Rhodotorula toruloides Elongation factor 3 (RHTO_02697)

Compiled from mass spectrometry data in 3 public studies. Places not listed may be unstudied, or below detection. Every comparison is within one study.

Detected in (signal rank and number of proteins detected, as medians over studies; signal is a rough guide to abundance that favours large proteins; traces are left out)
* cultured cells; rank 58 of 2800 (3 studies, 24 to 100)

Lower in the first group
* Rhodotorula toruloides cells grown on xylose in batch bioreactors; 120 h stationary phase vs 48 h exponential phase: 4.6-fold (n=3)
* Rhodotorula toruloides cells grown on xylose in batch bioreactors; 168 h late stationary phase vs 48 h exponential phase: 5.1-fold (n=3)